## Danio rerio golim4a, Golgi integral membrane protein 4a

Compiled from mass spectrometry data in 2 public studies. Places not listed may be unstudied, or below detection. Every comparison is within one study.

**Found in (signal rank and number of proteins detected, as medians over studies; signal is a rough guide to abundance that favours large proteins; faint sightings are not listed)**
- atrium [#3500 of 5300 (1 study)]

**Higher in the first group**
- day 28 (late stationary phase) vs day 4 (early exponential phase), in zebrafish PAC2 embryonic cell line cultured cells: 2.6x (n=3)
- day 18 (early stationary phase) vs day 7 (mid-exponential phase), in zebrafish PAC2 embryonic cell line cultured cells: 1.7x (n=3)